Title: yckB – Probable ABC transporter extracellular-binding protein YckB, Bacillus subtilis

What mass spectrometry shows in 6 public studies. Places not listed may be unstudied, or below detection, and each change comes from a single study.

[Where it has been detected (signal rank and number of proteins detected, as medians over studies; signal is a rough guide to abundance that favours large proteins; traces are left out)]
  cultured cells [no. 650 of 1700 (5 studies, 410 to 960)]
  pellicle biofilm [no. 1300 of 2500 (1 study)]

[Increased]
  Bacillus subtilis cultures grown in LB medium at 37 °C | ymcA deletion vs wild type, before heat shock | 3-fold (n=3)
  Bacillus subtilis cultures grown in LB medium at 37 °C | ymcA deletion vs wild type, 60 min after shift to 54 °C | 3.1-fold (n=3)
  Bacillus subtilis 168 cells grown in LB | ymcA deletion vs wild type, late exponential phase | 5.3-fold (n=4)
  Bacillus subtilis 168 cells grown in LB | ymcA deletion vs (p)ppGpp0 parent, late exponential phase | 4.1-fold (n=4)

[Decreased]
  Bacillus subtilis PY79 cells with clean deletion of rsbRA-rsbS and all other stressosome components | 3% ethanol (60 min) vs untreated, in stressosome deletion strain | 2.2-fold (n=3)
  Bacillus subtilis PY79 cells with stop codons in rsbRA and rsbS and deletion of other stressosome components | 3% ethanol (60 min) vs untreated, in rsbRA/rsbS stop-codon strain | 2.2-fold (n=3)
  Bacillus subtilis 168 cells grown in LB | transition phase vs late exponential phase, wild type | 1.8-fold (n=4)
  pellicle biofilm of Bacillus subtilis NCIB 3610 | 20 h vs 8 h of biofilm growth | 1.6-fold (n=3)
  pellicle biofilm of Bacillus subtilis NCIB 3610 | 32 h vs 8 h of biofilm growth | 1.6-fold (n=3)